Title: Drosophila melanogaster dbe (KRR1 small subunit processome component homolog) [Q9VPU8]

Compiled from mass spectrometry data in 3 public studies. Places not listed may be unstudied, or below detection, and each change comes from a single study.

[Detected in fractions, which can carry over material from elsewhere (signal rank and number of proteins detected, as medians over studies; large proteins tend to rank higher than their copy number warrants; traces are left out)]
- L2-4 cells, final pellet — no. 730 of 3300 (1 study)
- embryo, nucleus — no. 890 of 3600 (1 study)

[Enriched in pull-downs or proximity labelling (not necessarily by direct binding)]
- anti-FLAG pull-downs from Drosophila melanogaster ovaries; H2A.Z-FlagHA pull-down vs control pull-down: quantified only in H2A.Z bait (n=3)